## P4htm Transmembrane prolyl 4-hydroxylase, Rattus norvegicus

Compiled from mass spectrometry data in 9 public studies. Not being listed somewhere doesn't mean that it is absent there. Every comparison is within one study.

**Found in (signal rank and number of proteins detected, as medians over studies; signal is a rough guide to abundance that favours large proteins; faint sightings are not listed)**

frontal cortex [rank 2600 of 4800 (1 study)]
spinal cord [rank 3300 of 7100 (1 study)]
R28 cells [rank 2800 of 4200 (1 study)]
hippocampus [rank 4200 of 8500 (2 studies, 3800 to 4600)]
cultured neuronal cells [rank 4200 of 6300 (1 study)]
neurointermediate lobe of pituitary [rank 4400 of 6800 (1 study)]
INS-1E cells [rank 6200 of 10000 (1 study)]

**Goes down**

rat INS-1E insulinoma cells; thapsigargin 200 nM (4 h) vs untreated: 1.9x (n=2)
rat INS-1E insulinoma cells; thapsigargin 200 nM (16 h) vs untreated: 3x (n=2)
rat INS-1E insulinoma cells; thapsigargin 200 nM (24 h) vs untreated: 2.9x (n=2)